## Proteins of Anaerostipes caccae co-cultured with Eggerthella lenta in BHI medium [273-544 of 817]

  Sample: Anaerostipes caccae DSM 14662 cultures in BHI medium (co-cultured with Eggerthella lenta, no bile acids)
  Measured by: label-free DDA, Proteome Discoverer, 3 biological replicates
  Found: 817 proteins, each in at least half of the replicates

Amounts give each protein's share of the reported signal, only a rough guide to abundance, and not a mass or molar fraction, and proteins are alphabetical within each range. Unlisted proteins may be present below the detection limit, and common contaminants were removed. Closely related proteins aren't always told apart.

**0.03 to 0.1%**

| id | name | organism |
| --- | --- | --- |
| atpA_1 | F0F1 ATP synthase subunit alpha |  |
| bdhA_2 | iron-containing alcohol dehydrogenase |  |
| clpX_2 | ATP-dependent Clp protease ATP-binding subunit ClpX |  |
| dagK | diacylglycerol kinase family lipid kinase |  |
| fabV | trans-2-enoyl-CoA reductase family protein |  |
| glmM | phosphoglucosamine mutase | Anaerostipes caccae |
| hflK | SPFH/Band 7/PHB domain protein |  |
| infB | translation initiation factor IF-2 | Anaerostipes caccae |
| ktrA | TrkA family potassium uptake protein |  |
| ndk | nucleoside-diphosphate kinase |  |
| nifU | Fe-S cluster assembly scaffold protein NifU |  |
| proA | glutamate-5-semialdehyde dehydrogenase | Anaerostipes caccae |
| pyrF | orotidine-5'-phosphate decarboxylase |  |
| rpsR | 30S ribosomal protein S18 |  |
| thrS | threonine--tRNA ligase |  |
| WP_006565857.1 | hypothetical protein |  |
| WP_009289260.1 | diaminopimelate decarboxylase |  |
| WP_015759986.1 | 4Fe-4S dicluster domain-containing protein | Eggerthella lenta |
| WP_015761097.1 | VOC family protein |  |
| yniC | HAD family phosphatase |  |
| yycF_2 | response regulator transcription factor |  |

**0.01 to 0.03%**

| id | protein | organism |
| --- | --- | --- |
| accB | acetyl-CoA carboxylase biotin carboxyl carrier protein |  |
| alaS | alanine--tRNA ligase |  |
| argB | acetylglutamate kinase |  |
| argC | N-acetyl-gamma-glutamyl-phosphate reductase | Anaerostipes caccae |
| argH1 | argininosuccinate lyase |  |
| argJ | bifunctional ornithine acetyltransferase/N-acetylglutamate synthase |  |
| aroK_1 | chorismate mutase |  |
| aroK_2 | shikimate kinase |  |
| aspS | aspartate--tRNA ligase |  |
| aspS_1 | aspartate--tRNA ligase |  |
| atpC_2 | ATP synthase F1 subunit epsilon |  |
| atpD | F0F1 ATP synthase subunit beta |  |
| atpF_1 | F0F1 ATP synthase subunit B |  |
| atpG_1 | ATP synthase F1 subunit gamma |  |
| carA | carbamoyl phosphate synthase small subunit |  |
| clpB | ATP-dependent chaperone ClpB |  |
| cmk | (d)CMP kinase |  |
| coaE | dephospho-CoA kinase |  |
| cysK | cysteine synthase A |  |
| cysS | cysteine--tRNA ligase |  |
| dapB | 4-hydroxy-tetrahydrodipicolinate reductase |  |
| ddl | D-alanine--D-alanine ligase |  |
| def | peptide deformylase |  |
| der | ribosome biogenesis GTPase Der |  |
| dnaJ_1 | molecular chaperone DnaJ |  |
| fabH | ketoacyl-ACP synthase III |  |
| fabM | enoyl-CoA hydratase-related protein |  |
| fabZ | 3-hydroxyacyl-ACP dehydratase FabZ | Anaerostipes caccae |
| ffh | signal recognition particle protein |  |
| fhs | formate--tetrahydrofolate ligase |  |
| flK | thioesterase family protein |  |
| folD | bifunctional methylenetetrahydrofolate dehydrogenase/methenyltetrahydrofolate cyclohydrolase FolD |  |
| ftn | ferritin |  |
| ftsY | signal recognition particle-docking protein FtsY |  |
| gatA | Asp-tRNA(Asn)/Glu-tRNA(Gln) amidotransferase subunit GatA |  |
| gatB_3 | Asp-tRNA(Asn)/Glu-tRNA(Gln) amidotransferase subunit GatB |  |
| gatY_3 | tagatose bisphosphate family class II aldolase |  |
| glgA | glycogen synthase | Anaerostipes caccae |
| glgB | 1,4-alpha-glucan branching protein GlgB |  |
| glnS | glutamine--tRNA ligase/YqeY domain fusion protein |  |
| gloA | VOC family protein |  |
| grpE | nucleotide exchange factor GrpE | Eggerthella lenta |
| gyrA_2 | DNA gyrase subunit A |  |
| gyrB | DNA topoisomerase (ATP-hydrolyzing) subunit B |  |
| hisC | histidinol-phosphate transaminase | Anaerostipes caccae |
| hisD | histidinol dehydrogenase |  |
| hprK | HPr(Ser) kinase/phosphatase |  |
| hpt | hypoxanthine phosphoribosyltransferase |  |
| htpG | molecular chaperone HtpG |  |
| hxlA_2 | 3-hexulose-6-phosphate synthase |  |
| hydG | [FeFe] hydrogenase H-cluster radical SAM maturase HydG |  |
| ileS | isoleucine--tRNA ligase |  |
| ilvB | biosynthetic-type acetolactate synthase large subunit |  |
| ilvB_1 | biosynthetic-type acetolactate synthase large subunit |  |
| ilvH_1 | acetolactate synthase small subunit |  |
| lacC_4 | 1-phosphofructokinase |  |
| leuC | 3-isopropylmalate dehydratase large subunit |  |
| lon | endopeptidase La | Anaerostipes caccae |
| lysC_1 | ACT domain-containing protein |  |
| map_2 | type I methionyl aminopeptidase |  |
| minE | cell division topological specificity factor MinE |  |
| mtlF_3 | PTS sugar transporter subunit IIA |  |
| mtlF_4 | PTS sugar transporter subunit IIA |  |
| murB | UDP-N-acetylmuramate dehydrogenase | Anaerostipes caccae |
| murE | UDP-N-acetylmuramoyl-L-alanyl-D-glutamate--2,6-diaminopimelate ligase | Anaerostipes caccae |
| nadA | quinolinate synthase NadA |  |
| nifS | cysteine desulfurase NifS |  |
| nusA | transcription termination factor NusA |  |
| obg |  |  |
| pfp | 6-phosphofructokinase |  |
| pmpR | YebC/PmpR family DNA-binding transcriptional regulator |  |
| preT | FAD-dependent oxidoreductase |  |
| prfA | peptide chain release factor 1 |  |
| prs | ribose-phosphate pyrophosphokinase |  |
| pucF | Zn-dependent hydrolase |  |
| purF | amidophosphoribosyltransferase |  |
| purF_1 | amidophosphoribosyltransferase |  |
| pyrB | aspartate carbamoyltransferase |  |
| pyrD | dihydroorotate dehydrogenase |  |
| pyrE | orotate phosphoribosyltransferase |  |
| pyrH | UMP kinase |  |
| pyrI | aspartate carbamoyltransferase regulatory subunit |  |
| raiA | ribosome-associated translation inhibitor RaiA |  |
| rdgB | XTP/dITP diphosphatase |  |
| rfbB | dTDP-glucose 4,6-dehydratase |  |
| rho | transcription termination factor Rho |  |
| rnfC | electron transport complex subunit RsxC |  |
| rnj | ribonuclease J | Anaerostipes caccae |
| rny | ribonuclease Y |  |
| rpe_1 | ribulose-phosphate 3-epimerase |  |
| rplB | 50S ribosomal protein L2 | Eggerthella lenta |
| rpmE | 50S ribosomal protein L31 | Eggerthella lenta |
| rpmF | 50S ribosomal protein L32 |  |
| rpmG | 50S ribosomal protein L33 |  |
| rpsB | 30S ribosomal protein S2 | Eggerthella lenta |
| rpsT | 30S ribosomal protein S20 |  |
| rpsU | 30S ribosomal protein S21 |  |
| spoIIAB | anti-sigma F factor |  |
| spoIVA | stage IV sporulation protein A |  |
| srlE_2 | glucitol/sorbitol-specific PTS transporter subunit IIBC |  |
| ssbB_1 | single-stranded DNA-binding protein |  |
| sspC2 | alpha/beta-type small acid-soluble spore protein |  |
| trpS | tryptophan--tRNA ligase |  |
| tyrS | tyrosine--tRNA ligase |  |
| upp | uracil phosphoribosyltransferase |  |
| WP_006565390.1 | RNA-binding S4 domain-containing protein |  |
| WP_006565452.1 | alcohol dehydrogenase catalytic domain-containing protein |  |
| WP_006566042.1 | ferrous iron transport protein A |  |
| WP_006566352.1 | Hpt domain-containing protein | Anaerostipes caccae |
| WP_006566678.1 | hypothetical protein |  |
| WP_006566845.1 | lactate utilization protein |  |
| WP_006566894.1 | hypothetical protein | Anaerostipes caccae |
| WP_006567072.1 | DUF6465 family protein |  |
| WP_006567073.1 | BlaI/MecI/CopY family transcriptional regulator |  |
| WP_006567101.1 | heme-degrading domain-containing protein |  |
| WP_006567159.1 | DUF896 domain-containing protein |  |
| WP_006567184.1 | PH domain-containing protein |  |
| WP_006567199.1 | Asp23/Gls24 family envelope stress response protein |  |
| WP_006567266.1 | IreB family regulatory phosphoprotein |  |
| WP_006567336.1 | ABC transporter substrate-binding protein |  |
| WP_006567629.1 | MerR family transcriptional regulator |  |
| WP_006568342.1 | hypothetical protein |  |
| WP_006568430.1 | hypothetical protein |  |
| WP_006568694.1 | PTS sugar transporter subunit IIB |  |
| WP_006568860.1 | HAD hydrolase family protein |  |
| WP_006568883.1 | class I mannose-6-phosphate isomerase |  |
| WP_006568931.1 | hypothetical protein |  |
| WP_009288781.1 | glutamine synthetase III |  |
| WP_009288862.1 | cytidylate kinase-like family protein |  |
| WP_009288962.1 | Cof-type HAD-IIB family hydrolase | Anaerostipes caccae |
| WP_009289004.1 | mannitol dehydrogenase |  |
| WP_009289006.1 | alpha amylase C-terminal domain-containing protein |  |
| WP_009289213.1 | D-alanyl-D-alanine carboxypeptidase |  |
| WP_009289291.1 | NADP-dependent malic enzyme |  |
| WP_009289307.1 | hypothetical protein | Anaerostipes caccae |
| WP_009289363.1 | dihydroxyacetone kinase subunit L |  |
| WP_009289365.1 | class II aldolase/adducin family protein |  |
| WP_009289367.1 | dihydroxyacetone kinase subunit DhaK |  |
| WP_009289425.1 | arsenate reductase family protein |  |
| WP_009289533.1 | type II secretion system GspH family protein |  |
| WP_009289730.1 | 3-hydroxyacyl-CoA dehydrogenase NAD-binding domain-containing protein |  |
| WP_009289784.1 | anaerobic ribonucleoside-triphosphate reductase |  |
| WP_009289827.1 | nitrite/sulfite reductase | Anaerostipes caccae |
| WP_009289915.1 | homoserine dehydrogenase |  |
| WP_009289954.1 | nitronate monooxygenase family protein |  |
| WP_009290014.1 | polysaccharide deacetylase family protein | Anaerostipes caccae |
| WP_009290107.1 | LemA family protein | Anaerostipes caccae |
| WP_009290192.1 | DUF3794 domain-containing protein | Anaerostipes caccae |
| WP_009290204.1 | TIGR03905 family TSCPD domain-containing protein |  |
| WP_009290233.1 | ParB/RepB/Spo0J family partition protein |  |
| WP_009290244.1 | DNA polymerase III subunit beta | Anaerostipes caccae |
| WP_009290266.1 | IMP cyclohydrolase |  |
| WP_009290271.1 | insulinase family protein |  |
| WP_009290363.1 | ABC transporter ATP-binding protein | Anaerostipes caccae |
| WP_009290396.1 | DegV family protein |  |
| WP_009290457.1 | 23S rRNA (guanosine(2251)-2'-O)-methyltransferase RlmB |  |
| WP_009290480.1 | DAK2 domain-containing protein |  |
| WP_009290534.1 | phosphatase | Anaerostipes caccae |
| WP_009290707.1 | tetratricopeptide repeat protein |  |
| WP_009290729.1 | GTP-binding protein |  |
| WP_009290754.1 | pyridoxal phosphate-dependent aminotransferase | Anaerostipes caccae |
| WP_009290894.1 | YbjQ family protein |  |
| WP_009290959.1 | YjbQ family protein |  |
| WP_009290994.1 | ROK family glucokinase | Anaerostipes caccae |
| WP_009291031.1 | phosphoenolpyruvate carboxykinase (ATP) | Anaerostipes caccae |
| WP_009305164.1 | YbaB/EbfC family nucleoid-associated protein |  |
| WP_009305342.1 | YtxH domain-containing protein |  |
| WP_009305371.1 | bacteriocin family protein |  |
| WP_009306007.1 | rubrerythrin family protein |  |
| WP_009607766.1 | hypothetical protein |  |
| WP_009607829.1 | ABC transporter substrate-binding protein |  |
| WP_009609124.1 | pyruvate, phosphate dikinase |  |
| WP_012809460.1 | hypothetical protein | Eggerthella lenta |
| WP_015760405.1 | ABC transporter substrate-binding protein | Eggerthella lenta |
| WP_015760408.1 | DUF364 domain-containing protein | Eggerthella lenta |
| WP_015760947.1 | MerR family transcriptional regulator | Eggerthella lenta |
| WP_022260989.1 | RNA-binding transcriptional accessory protein |  |
| WP_022261010.1 | ABC transporter substrate-binding protein | Anaerostipes caccae |
| WP_022261065.1 | Ig-like domain-containing protein | Anaerostipes caccae |
| WP_022261147.1 | extracellular solute-binding protein | Anaerostipes caccae |
| WP_022261161.1 | D-2-hydroxyacid dehydrogenase | Anaerostipes caccae |
| WP_022261243.1 | ATP-dependent Clp protease ATP-binding subunit ClpX | Anaerostipes caccae |
| WP_022261308.1 | type I glutamate--ammonia ligase | Anaerostipes caccae |
| WP_118475450.1 | aminopeptidase |  |
| WP_225103684.1 | S8 family serine peptidase | Anaerostipes caccae |
| WP_225103721.1 | valine--tRNA ligase | Anaerostipes caccae |
| WP_225103802.1 | PLP-dependent aminotransferase family protein | Anaerostipes caccae |
| ychF | redox-regulated ATPase YchF | Anaerostipes caccae |
| yheS | ATP-binding cassette domain-containing protein |  |
| yjjN_2 | alcohol dehydrogenase catalytic domain-containing protein |  |
| yvgN_2 | aldo/keto reductase |  |
| ywpJ_3 | Cof-type HAD-IIB family hydrolase |  |

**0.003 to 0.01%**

| id | name | organism |
| --- | --- | --- |
| argD | aspartate aminotransferase family protein |  |
| argS | arginine--tRNA ligase | Anaerostipes caccae |
| aroC | chorismate synthase |  |
| atoD | 3-oxoacid CoA-transferase subunit A |  |
| atpH | ATP synthase F1 subunit delta |  |
| bdhA_3 | iron-containing alcohol dehydrogenase |  |
| coaD | pantetheine-phosphate adenylyltransferase |  |
| cobB | NAD-dependent protein deacylase |  |
| dapF | diaminopimelate epimerase |  |
| deoC_2 | deoxyribose-phosphate aldolase |  |
| fba_8 | class II fructose-bisphosphate aldolase |  |
| folP | dihydropteroate synthase |  |
| ftsH | ATP-dependent zinc metalloprotease FtsH | Anaerostipes caccae |
| hisF_1 | imidazole glycerol phosphate synthase subunit HisF |  |
| hisS | histidine--tRNA ligase |  |
| leuA | 2-isopropylmalate synthase | Anaerostipes caccae |
| leuD | 3-isopropylmalate dehydratase small subunit |  |
| levE_4 | PTS sugar transporter subunit IIB |  |
| lexA_2 | transcriptional repressor LexA | Anaerostipes caccae |
| luxS | S-ribosylhomocysteine lyase |  |
| mglA | ABC transporter ATP-binding protein |  |
| murA | UDP-N-acetylglucosamine 1-carboxyvinyltransferase |  |
| nfrA2 | nitroreductase |  |
| pcrA | DNA helicase PcrA |  |
| pflB | formate C-acetyltransferase |  |
| plsX | phosphate acyltransferase PlsX |  |
| polA | DNA polymerase I |  |
| pyrC | dihydroorotase |  |
| queF | preQ(1) synthase |  |
| rfbA | glucose-1-phosphate thymidylyltransferase RfbA |  |
| spo0A_3 | sporulation transcription factor Spo0A |  |
| srrA_5 | response regulator transcription factor |  |
| trxB_2 | thioredoxin-disulfide reductase |  |
| WP_006566397.1 | SufD family Fe-S cluster assembly protein |  |
| WP_006566822.1 | MBL fold metallo-hydrolase |  |
| WP_006568103.1 | HD domain-containing protein |  |
| WP_006568132.1 | cupin domain-containing protein |  |
| WP_006568559.1 | LCP family protein |  |
| WP_006568882.1 | DUF956 family protein |  |
| WP_009288750.1 | Gfo/Idh/MocA family oxidoreductase |  |
| WP_009288839.1 | iron-containing alcohol dehydrogenase | Anaerostipes caccae |
| WP_009289029.1 | cytidylate kinase-like family protein | Anaerostipes caccae |
| WP_009289194.1 | DJ-1/PfpI family protein |  |
| WP_009289331.1 | S1-like domain-containing RNA-binding protein |  |
| WP_009289347.1 | Gfo/Idh/MocA family oxidoreductase | Anaerostipes caccae |
| WP_009289419.1 | L,D-transpeptidase family protein | Anaerostipes caccae |
| WP_009289427.1 | L,D-transpeptidase family protein |  |
| WP_009290019.1 | HIT family protein |  |
| WP_009290693.1 | glucosaminidase domain-containing protein | Anaerostipes caccae |
| WP_009290696.1 | hypothetical protein |  |
| WP_009290982.1 | putative manganese-dependent inorganic diphosphatase |  |
| WP_009305994.1 | Hsp20/alpha crystallin family protein |  |
| WP_015760120.1 | HlyD family efflux transporter periplasmic adaptor subunit | Eggerthella lenta |
| WP_015760946.1 | putative heme d1 biosynthesis radical SAM protein NirJ2 | Eggerthella lenta |
| WP_022260956.1 | PTS mannitol transporter subunit IICBA | Anaerostipes caccae |
| WP_022261171.1 | transferase |  |
| yhbU_2 | U32 family peptidase |  |
| yhdN_3 | aldo/keto reductase |  |
| ywaC | GTP pyrophosphokinase family protein |  |